== Proteins co-purifying with HA-tagged EIF4G3 from early-exponential Leishmania infantum promastigotes ==

EIF4G3 is one of five eIF4G homologues in Leishmania. It is the scaffold subunit of an eIF4F-like cap-binding complex, where it pairs with an eIF4E homologue and recruits the eIF4A helicase to start translation. Promastigotes expressing EIF4G3 with a C-terminal HA tag were grown for 24 h, in early exponential growth. Proteins pulled down on anti-HA beads from detergent-free cytoplasmic extracts were compared with the same pull-down from untagged parental cells.

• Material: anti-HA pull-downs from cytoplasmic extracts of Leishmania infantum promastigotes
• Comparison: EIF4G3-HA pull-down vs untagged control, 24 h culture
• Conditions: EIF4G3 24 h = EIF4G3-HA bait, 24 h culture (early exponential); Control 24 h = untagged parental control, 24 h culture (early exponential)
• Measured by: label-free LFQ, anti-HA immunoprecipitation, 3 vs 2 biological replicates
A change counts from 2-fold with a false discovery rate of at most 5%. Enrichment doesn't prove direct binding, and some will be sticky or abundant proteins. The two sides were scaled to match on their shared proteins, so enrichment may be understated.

Of 78 proteins tested, 24 were enriched.

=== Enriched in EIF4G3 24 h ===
• eukaryotic initiation factor 4a - putative (LINF_010012900)	11×, q=0.01
• elongation factor 2 (LINF_360007100)	8.5×, q=0.03
• heat shock protein - putative (LINF_330033000)	6.9×, q=0.03
• heat shock protein 83-17 (LINF_330010000)	4.5×, q=0.008
• T-complex protein 1 - gamma subunit - putative (LINF_230021100)	3.4×, q=0.02
• chaperonin containing t-complex protein - putative (LINF_320015700)	2.7×, q=0.03
• translation initiation factor EIF-2B gamma subunit - putative (LINF_090018100)	2.5×, q=0.02

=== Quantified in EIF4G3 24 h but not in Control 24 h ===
• eukaryotic translation initiation factor 4 gamma - putative (LINF_160022100)	3/3 replicates
• phosphoglycerate kinase C - glycosomal (LINF_200006100)	3/3 replicates
• eukaryotic translation initiation factor 4E - putative (LINF_300009600)	3/3 replicates
• CS domain containing protein - putative (LINF_350050500)	3/3 replicates
• long-chain-fatty-acid-CoA ligase - putative (LINF_010010300)	3/3 replicates
• chaperonin HSP60/CNP60 - putative (LINF_300033500)	3/3 replicates
• leucine-rich repeat protein - putative (LINF_340011100)	3/3 replicates
• 60S acidic ribosomal protein P0 - putative (LINF_270020600)	3/3 replicates
• heat shock protein DNAJ - putative (LINF_220005800)	3/3 replicates
• cystathionine beta-synthase (LINF_170008800)	3/3 replicates
• 60S ribosomal protein L30 (LINF_350007500)	3/3 replicates
• succinyl-CoA ligase (LINF_360037500)	3/3 replicates
• malic enzyme - putative (LINF_240012800)	3/3 replicates
• Rab-GTPase-TBC domain containing protein - putative (LINF_330032500)	3/3 replicates
• Haloacid dehalogenase-like hydrolase - putative (LINF_360069000)	3/3 replicates
• ATP-binding cassette sub-family F member 1 - putative (LINF_330008900)	3/3 replicates
• hypothetical protein - conserved (LINF_230005100)	3/3 replicates

Besides the bait itself and a putative eIF4E, the strongest enrichment is of eukaryotic initiation factor 4a (11.1x) and elongation factor 2, which fits an active translation-initiation complex. Several chaperones are also enriched, including HSP83, other heat shock proteins and chaperonin (CCT) subunits. Some of the chaperones and metabolic enzymes may bind non-specifically.